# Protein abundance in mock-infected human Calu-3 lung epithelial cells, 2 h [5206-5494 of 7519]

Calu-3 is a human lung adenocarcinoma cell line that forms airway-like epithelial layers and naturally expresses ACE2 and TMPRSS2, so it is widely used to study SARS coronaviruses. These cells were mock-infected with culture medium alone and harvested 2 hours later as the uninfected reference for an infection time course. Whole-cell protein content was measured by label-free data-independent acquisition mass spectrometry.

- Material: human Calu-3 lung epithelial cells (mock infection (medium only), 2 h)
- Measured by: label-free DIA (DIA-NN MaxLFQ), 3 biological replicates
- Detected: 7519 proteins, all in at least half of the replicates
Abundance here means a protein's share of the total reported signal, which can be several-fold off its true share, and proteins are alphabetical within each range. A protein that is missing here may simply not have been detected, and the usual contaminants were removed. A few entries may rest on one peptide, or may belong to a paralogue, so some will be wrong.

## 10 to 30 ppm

| gene name | protein |
| --- | --- |
| ABI2 | Abl interactor 2 |
| AGR3 | Anterior gradient protein 3 |
| AKAP17A | A-kinase anchor protein 17A |
| ALKBH6 | Probable RNA/DNA demethylase ALKBH6 |
| ANGPTL7 | Angiopoietin-related protein 7 |
| ANKRD40 | Ankyrin repeat domain-containing protein 40 |
| ANO6 | Anoctamin-6 |
| AP4S1 | AP-4 complex subunit sigma-1 |
| APAF1 | Apoptotic protease-activating factor 1 |
| APOBEC3F | DNA dC->dU-editing enzyme APOBEC-3F |
| ARHGEF10L | Rho guanine nucleotide exchange factor 10-like protein |
| ARHGEF11 | Rho guanine nucleotide exchange factor 11 |
| ASAP1 | Arf-GAP with SH3 domain, ANK repeat and PH domain-containing protein 1 |
| ASB15 | Ankyrin repeat and SOCS box protein 15 |
| ATAD3B | ATPase family AAA domain-containing protein 3B |
| ATG2A | Autophagy-related protein 2 homolog A |
| AURKA | Aurora kinase A |
| AZGP1 | Zinc-alpha-2-glycoprotein |
| BAD | Bcl2-associated agonist of cell death |
| BAIAP2L2 | BAR/IMD domain-containing adapter protein 2-like 2 |
| BBS4 | BBSome complex member BBS4 |
| BECN1 | Beclin-1 |
| BEND3 | BEN domain-containing protein 3 |
| BORCS5 | BLOC-1-related complex subunit 5 |
| BPTF | Nucleosome-remodeling factor subunit BPTF |
| BRD1 | Bromodomain-containing protein 1 |
| BRMS1 | Breast cancer metastasis-suppressor 1 |
| C3orf33 | Protein C3orf33 |
| C5orf24 | UPF0461 protein C5orf24 |
| CA13 | Carbonic anhydrase 13 |
| CCDC120 | Coiled-coil domain-containing protein 120 |
| CCDC126 | Coiled-coil domain-containing protein 126 |
| CCDC91 | Coiled-coil domain-containing protein 91 |
| CCDC97 | Coiled-coil domain-containing protein 97 |
| CCNL1 | Cyclin-L1 |
| CDKN1A | Cyclin-dependent kinase inhibitor 1 |
| CENPB | Major centromere autoantigen B |
| CEP131 | Centrosomal protein of 131 kDa |
| CFAP45 | Cilia- and flagella-associated protein 45 |
| CHD2 | Chromodomain-helicase-DNA-binding protein 2 |
| CHEK1 | Serine/threonine-protein kinase Chk1 |
| CHEK2 | Serine/threonine-protein kinase Chk2 |
| CIC | Protein capicua homolog |
| CISD3 | CDGSH iron-sulfur domain-containing protein 3, mitochondrial |
| CMC1 | COX assembly mitochondrial protein homolog |
| CMTR2 | Cap-specific mRNA (nucleoside-2'-O-)-methyltransferase 2 |
| CNEP1R1 | Nuclear envelope phosphatase-regulatory subunit 1 |
| CNTNAP3B | Contactin-associated protein-like 3B |
| COIL | Coilin |
| CPNE8 | Copine-8 |
| CTBS | Di-N-acetylchitobiase |
| CUTC | Copper homeostasis protein cutC homolog |
| CXCL16 | C-X-C motif chemokine 16 |
| CXXC1 | CXXC-type zinc finger protein 1 |
| CYP24A1 | 1,25-dihydroxyvitamin D(3) 24-hydroxylase, mitochondrial |
| CYP4V2 | Cytochrome P450 4V2 |
| DCUN1D5 | DCN1-like protein 5 |
| DDX60L | Probable ATP-dependent RNA helicase DDX60-like |
| DHX34 | Probable ATP-dependent RNA helicase DHX34 |
| DHX57 | Putative ATP-dependent RNA helicase DHX57 |
| DMAC2 | Distal membrane-arm assembly complex protein 2 |
| DMXL1 | DmX-like protein 1 |
| DNAJC17 | DnaJ homolog subfamily C member 17 |
| DNAJC21 | DnaJ homolog subfamily C member 21 |
| DNLZ | DNL-type zinc finger protein |
| DOCK6 | Dedicator of cytokinesis protein 6 |
| DPH5 | Diphthine methyl ester synthase |
| DPP8 | Dipeptidyl peptidase 8 |
| DYM | Dymeclin |
| ELOA | Elongin-A |
| ELOVL1 | Very long chain fatty acid elongase 1 |
| ELP5 | Elongator complex protein 5 |
| EPB41L5 | Band 4.1-like protein 5 |
| EPM2AIP1 | EPM2A-interacting protein 1 |
| ERBB3 | Receptor tyrosine-protein kinase erbB-3 |
| ERCC3 | General transcription and DNA repair factor IIH helicase/translocase subunit XPB |
| EXTL3 | Exostosin-like 3 |
| FADS1 | Acyl-CoA (8-3)-desaturase |
| FAM199X | Protein FAM199X |
| FAM83D | Protein FAM83D |
| FARS2 | Phenylalanine--tRNA ligase, mitochondrial |
| FBLIM1 | Filamin-binding LIM protein 1 |
| FBXO21 | F-box only protein 21 |
| FBXW9 | F-box/WD repeat-containing protein 9 |
| FCHSD1 | F-BAR and double SH3 domains protein 1 |
| FHIP2A | FHF complex subunit HOOK interacting protein 2A |
| FKBP15 | FK506-binding protein 15 |
| FOXK2 | Forkhead box protein K2 |
| FOXO3 | Forkhead box protein O3 |
| GALNT10 | Polypeptide N-acetylgalactosaminyltransferase 10 |
| GDF9 | Growth/differentiation factor 9 |
| GINS1 | DNA replication complex GINS protein PSF1 |
| GJA1 | Gap junction alpha-1 protein |
| GLT8D1 | Glycosyltransferase 8 domain-containing protein 1 |
| GSE1 | Genetic suppressor element 1 |
| GSTZ1 | Maleylacetoacetate isomerase |
| GTF2H1 | General transcription factor IIH subunit 1 |
| GUF1 | Translation factor GUF1, mitochondrial |
| HABP4 | Intracellular hyaluronan-binding protein 4 |
| HDAC6 | Protein deacetylase HDAC6 |
| HECTD3 | E3 ubiquitin-protein ligase HECTD3 |
| HERC1 | Probable E3 ubiquitin-protein ligase HERC1 |
| HGFAC | Hepatocyte growth factor activator serine protease |
| HIKESHI | Protein Hikeshi |
| HMMR | Hyaluronan mediated motility receptor |
| HPF1 | Histone PARylation factor 1 |
| HPS6 | BLOC-2 complex member HPS6 |
| IBTK | Inhibitor of Bruton tyrosine kinase |
| IKBKB | Inhibitor of nuclear factor kappa-B kinase subunit beta |
| IKBKE | Inhibitor of nuclear factor kappa-B kinase subunit epsilon |
| ING3 | Inhibitor of growth protein 3 |
| IRAK1 | Interleukin-1 receptor-associated kinase 1 |
| IRS1 | Insulin receptor substrate 1 |
| ITPRIPL2 | Inositol 1,4,5-trisphosphate receptor-interacting protein-like 2 |
| JAG1 | Protein jagged-1 |
| JMJD8 | JmjC domain-containing protein 8 |
| JMY | Junction-mediating and -regulatory protein |
| JUN | Transcription factor Jun |
| KCTD1 | BTB/POZ domain-containing protein KCTD1 |
| KCTD5 | BTB/POZ domain-containing protein KCTD5 |
| KDM1B | Lysine-specific histone demethylase 2 |
| KDM5D | Lysine-specific demethylase 5D |
| KIAA1143 | Uncharacterized protein KIAA1143 |
| KIF23 | Kinesin-like protein KIF23 |
| LIAT1 | Protein LIAT1 |
| LIPH | Lipase member H |
| LRIG3 | Leucine-rich repeats and immunoglobulin-like domains protein 3 |
| LTN1 | E3 ubiquitin-protein ligase listerin |
| LYN | Tyrosine-protein kinase Lyn |
| MALSU1 | Mitochondrial assembly of ribosomal large subunit protein 1 |
| MANBA | Beta-mannosidase |
| MAP4K4 | Mitogen-activated protein kinase kinase kinase kinase 4 |
| MASTL | Serine/threonine-protein kinase greatwall |
| MBOAT2 | Membrane-bound glycerophospholipid O-acyltransferase 2 |
| METTL16 | RNA N(6)-adenosine-methyltransferase METTL16 |
| MICB | MHC class I polypeptide-related sequence B |
| MIEF1 | Mitochondrial dynamics protein MIEF1 |
| MIGA1 | Mitoguardin 1 |
| MINK1 | Misshapen-like kinase 1 |
| MKLN1 | Muskelin |
| MLLT6 | Protein AF-17 |
| MLST8 | Target of rapamycin complex subunit LST8 |
| MMAA | Methylmalonic aciduria type A protein, mitochondrial |
| MOB2 | MOB kinase activator 2 |
| MON1B | Vacuolar fusion protein MON1 homolog B |
| MOXD1 | DBH-like monooxygenase protein 1 |
| MRPL53 | Large ribosomal subunit protein mL53 |
| MT-CO3 | Cytochrome c oxidase subunit 3 |
| MTARC2 | Mitochondrial amidoxime reducing component 2 |
| MTERF4 | Transcription termination factor 4, mitochondrial |
| MTO1 | 5-taurinomethyluridine-[tRNA] synthase subunit MTO1, mitochondrial |
| MTRR | Methionine synthase reductase |
| MYL7 | Myosin regulatory light chain 2, atrial isoform |
| NAB2 | NGFI-A-binding protein 2 |
| NBR1 | Next to BRCA1 gene 1 protein |
| NCAPH2 | Condensin-2 complex subunit H2 |
| NCOR1 | Nuclear receptor corepressor 1 |
| NDFIP1 | NEDD4 family-interacting protein 1 |
| NDUFB7 | NADH dehydrogenase [ubiquinone] 1 beta subcomplex subunit 7 |
| NEBL | Nebulette |
| NFIB | Nuclear factor 1 B-type |
| NFIC | Nuclear factor 1 C-type |
| NHERF2 | Na(+)/H(+) exchange regulatory cofactor NHE-RF2 |
| NKAP | NF-kappa-B-activating protein |
| NME6 | Nucleoside diphosphate kinase 6 |
| NOTCH2 | Neurogenic locus notch homolog protein 2 |
| NRBP2 | Nuclear receptor-binding protein 2 |
| NSMCE1 | Non-structural maintenance of chromosomes element 1 homolog |
| NSMCE4A | Non-structural maintenance of chromosomes element 4 homolog A |
| NUP42 | Nucleoporin NUP42 |
| OGFOD3 | 2-oxoglutarate and iron-dependent oxygenase domain-containing protein 3 |
| ONECUT2 | One cut domain family member 2 |
| OTULIN | Ubiquitin thioesterase otulin |
| P2RX4 | P2X purinoceptor 4 |
| PALMD | Palmdelphin |
| PAM | Peptidyl-glycine alpha-amidating monooxygenase |
| PCNX3 | Pecanex-like protein 3 |
| PDCD2L | Programmed cell death protein 2-like |
| PDE8A | High affinity cAMP-specific and IBMX-insensitive 3',5'-cyclic phosphodiesterase 8A |
| PDZD8 | PDZ domain-containing protein 8 |
| PEDS1 | Plasmanylethanolamine desaturase 1 |
| PGAP2 | Acyltransferase PGAP2 |
| PGS1 | CDP-diacylglycerol--glycerol-3-phosphate 3-phosphatidyltransferase, mitochondrial |
| PHYKPL | 5-phosphohydroxy-L-lysine phospho-lyase |
| PIEZO1 | Piezo-type mechanosensitive ion channel component 1 |
| PITPNM1 | Membrane-associated phosphatidylinositol transfer protein 1 |
| PLXNA1 | Plexin-A1 |
| PNISR | Arginine/serine-rich protein PNISR |
| PNPLA4 | Patatin-like phospholipase domain-containing protein 4 |
| POLR3E | DNA-directed RNA polymerase III subunit RPC5 |
| PPP6R2 | Serine/threonine-protein phosphatase 6 regulatory subunit 2 |
| PRDM2 | PR domain zinc finger protein 2 |
| PRKAA2 | 5'-AMP-activated protein kinase catalytic subunit alpha-2 |
| PROM1 | Prominin-1 |
| PRPF39 | Pre-mRNA-processing factor 39 |
| PRR12 | Proline-rich protein 12 |
| PRR14L | Protein PRR14L |
| PSEN1 | Presenilin-1 |
| PSENEN | Gamma-secretase subunit PEN-2 |
| PTPN14 | Tyrosine-protein phosphatase non-receptor type 14 |
| PTPRE | Receptor-type tyrosine-protein phosphatase epsilon |
| PYGO2 | Pygopus homolog 2 |
| QSER1 | Glutamine and serine-rich protein 1 |
| RAB11B | Ras-related protein Rab-11B |
| RAB2B | Ras-related protein Rab-2B |
| RBM15B | Putative RNA-binding protein 15B |
| RBM4 | RNA-binding protein 4 |
| RDH10 | Retinol dehydrogenase 10 |
| RFC1 | Replication factor C subunit 1 |
| RFX5 | DNA-binding protein RFX5 |
| RGS3 | Regulator of G-protein signaling 3 |
| RICTOR | Rapamycin-insensitive companion of mTOR |
| RIOK2 | Serine/threonine-protein kinase RIO2 |
| RIPK1 | Receptor-interacting serine/threonine-protein kinase 1 |
| RPP25L | Ribonuclease P protein subunit p25-like protein |
| RRN3 | RNA polymerase I-specific transcription initiation factor RRN3 |
| RSBN1L | Lysine-specific demethylase RSBN1L |
| RWDD1 | RWD domain-containing protein 1 |
| RWDD4 | RWD domain-containing protein 4 |
| SAAL1 | Protein SAAL1 |
| SARAF | Store-operated calcium entry-associated regulatory factor |
| SCPEP1 | Retinoid-inducible serine carboxypeptidase |
| SEC22A | Vesicle-trafficking protein SEC22a |
| SEPTIN6 | Septin-6 |
| SHANK2 | SH3 and multiple ankyrin repeat domains protein 2 |
| SHOC2 | Leucine-rich repeat protein SHOC-2 |
| SIPA1 | Signal-induced proliferation-associated protein 1 |
| SLC12A9 | Solute carrier family 12 member 9 |
| SLC18B1 | MFS-type transporter SLC18B1 |
| SLC25A17 | Peroxisomal membrane protein PMP34 |
| SLC25A19 | Mitochondrial thiamine pyrophosphate carrier |
| SLC25A40 | Mitochondrial glutathione transporter SLC25A40 |
| SLC30A9 | Proton-coupled zinc antiporter SLC30A9, mitochondrial |
| SLC37A4 | Glucose-6-phosphate exchanger SLC37A4 |
| SLC49A4 | Solute carrier family 49 member 4 |
| SLC9A7 | Sodium/hydrogen exchanger 7 |
| SMG5 | Nonsense-mediated mRNA decay factor SMG5 |
| SMIM20 | Small integral membrane protein 20 |
| SNX15 | Sorting nexin-15 |
| SOD3 | Extracellular superoxide dismutase [Cu-Zn] |
| SPAG1 | Sperm-associated antigen 1 |
| SPECC1L | Cytospin-A |
| STARD7 | StAR-related lipid transfer protein 7, mitochondrial |
| STK17A | Serine/threonine-protein kinase 17A |
| STK17B | Serine/threonine-protein kinase 17B |
| TAF4 | Transcription initiation factor TFIID subunit 4 |
| TAMM41 | Phosphatidate cytidylyltransferase, mitochondrial |
| TAOK1 | Serine/threonine-protein kinase TAO1 |
| TAOK2 | Serine/threonine-protein kinase TAO2 |
| TDP1 | Tyrosyl-DNA phosphodiesterase 1 |
| TGFBI | Transforming growth factor-beta-induced protein ig-h3 |
| THEM4 | Acyl-coenzyme A thioesterase THEM4 |
| TMED8 | Protein TMED8 |
| TMEM258 | Dolichyl-diphosphooligosaccharide--protein glycosyltransferase subunit TMEM258 |
| TMEM267 | Transmembrane protein 267 |
| TNRC6B | Trinucleotide repeat-containing gene 6B protein |
| TRABD | TraB domain-containing protein |
| TRAFD1 | TRAF-type zinc finger domain-containing protein 1 |
| TRIM24 | Transcription intermediary factor 1-alpha |
| TRIM33 | E3 ubiquitin-protein ligase TRIM33 |
| TRMU | Mitochondrial tRNA-specific 2-thiouridylase 1 |
| TRPT1 | tRNA 2'-phosphotransferase 1 |
| TSC22D2 | TSC22 domain family protein 2 |
| TSPAN13 | Tetraspanin-13 |
| TTC39A | Tetratricopeptide repeat protein 39A |
| TUBB1 | Tubulin beta-1 chain |
| TUBGCP4 | Gamma-tubulin complex component 4 |
| UBASH3B | Ubiquitin-associated and SH3 domain-containing protein B |
| UBE4B | Ubiquitin conjugation factor E4 B |
| UBL7 | Ubiquitin-like protein 7 |
| UBR7 | Putative E3 ubiquitin-protein ligase UBR7 |
| UQCC4 | Ubiquinol-cytochrome c reductase complex assembly factor 4 |
| USP16 | Ubiquitin carboxyl-terminal hydrolase 16 |
| USP36 | Ubiquitin carboxyl-terminal hydrolase 36 |
| USP4 | Ubiquitin carboxyl-terminal hydrolase 4 |
| USP48 | Ubiquitin carboxyl-terminal hydrolase 48 |
| VGLL1 | Transcription cofactor vestigial-like protein 1 |
| VMA12 | Vacuolar ATPase assembly protein VMA12 |
| VPS41 | Vacuolar protein sorting-associated protein 41 homolog |
| VPS8 | Vacuolar protein sorting-associated protein 8 homolog |
| WAPL | Wings apart-like protein homolog |
| WASHC2A | WASH complex subunit 2A |
| YAE1 | Protein YAE1 homolog |
| ZFAND6 | AN1-type zinc finger protein 6 |
| ZFYVE21 | Zinc finger FYVE domain-containing protein 21 |
| ZGPAT | Zinc finger CCCH-type with G patch domain-containing protein |
| ZNF579 | Zinc finger protein 579 |
| ZNF592 | Zinc finger protein 592 |
| ZNF687 | Zinc finger protein 687 |